Title: Phenolic compounds in young versus old leaves of an apple × pear intergeneric hybrid

Leaves at two developmental stages, young and mature, were collected from an apple × pear intergeneric hybrid in a germplasm collection. They were analysed by targeted positive-ion LC-MS/MS for flavonol glycosides and hydroquinone, the precursor of the glucoside arbutin.

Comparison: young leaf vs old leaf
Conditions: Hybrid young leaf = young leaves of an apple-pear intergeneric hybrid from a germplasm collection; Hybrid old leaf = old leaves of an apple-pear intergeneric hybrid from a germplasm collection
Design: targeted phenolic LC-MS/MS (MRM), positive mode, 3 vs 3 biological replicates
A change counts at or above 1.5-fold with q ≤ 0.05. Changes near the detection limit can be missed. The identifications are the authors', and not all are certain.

Of 9 compounds compared, 4 were higher and 3 lower in “Hybrid young leaf” than in “Hybrid old leaf”.

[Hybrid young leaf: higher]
name	factor	replicates agreeing
Kaempferol 3'-O-rutinoside	3.4×	3/3
Isorhamnetin 3'-O-rutinoside	2.9×	3/3
Rutin	1.8×	3/3
Kaempferol 3'-O-glucoside	1.6×	3/3

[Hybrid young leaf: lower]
name	factor	replicates agreeing
Quercetin 3'-O-glucoside	4.4×	3/3
Quercetin 3'-O-galactoside	3×	3/3
Quercetin 3'-O-rhamnoside	1.7×	3/3

Rutinosides of kaempferol, isorhamnetin and quercetin (rutin) are higher in young leaves, as is kaempferol glucoside. Quercetin monoglycosides, namely the glucoside, galactoside and rhamnoside, are higher in old leaves.